Title: rlmN (Probable dual-specificity RNA methyltransferase RlmN) in Staphylococcus aureus [Q2FZ66]

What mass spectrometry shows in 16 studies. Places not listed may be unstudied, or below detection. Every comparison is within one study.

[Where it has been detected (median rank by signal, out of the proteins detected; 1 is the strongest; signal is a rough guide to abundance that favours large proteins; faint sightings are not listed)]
• cultured cells  #670 of 1500 (14 studies, middle half 470 to 710)

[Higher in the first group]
• ciprofloxacin-resistant vs ciprofloxacin-sensitive strain, both in TSB medium — ciprofloxacin-resistant Staphylococcus aureus (strain NCTC 8325 background) vs ciprofloxacin-sensitive Staphylococcus aureus (strain NCTC 8325 background) — 1.8x (n=3)
• cefazolin (16 µg/mL) vs untreated — Staphylococcus aureus USA300 JE2 cultures in BHI broth — 1.6x (n=3)

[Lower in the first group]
• stationary phase vs exponential phase — Staphylococcus aureus NCTC8325 cultures in Mueller-Hinton broth — 16x (n=4)
• 500 µM 2,2-dipyridyl (6 h) vs untreated — Staphylococcus aureus USA300 LAC wild-type cells grown in TSB — quantified only in untreated (n=3)
• 6 µM L15 (5 h) vs DMSO — Staphylococcus aureus USA300 Lac (JE2) cells — 3.5x (n=4)
• 6 h vs 3 h of growth — cells of Staphylococcus aureus USA300 LAC grown in TSB — 2.3x (n=4)
• 16 h vs 3 h of growth — cells of Staphylococcus aureus USA300 LAC grown in TSB — 8.3x (n=4)
• growth on bovine serum vs growth on BHI — Staphylococcus aureus JE2 (MRSA) cultures grown on agar — quantified only in BHI (n=5)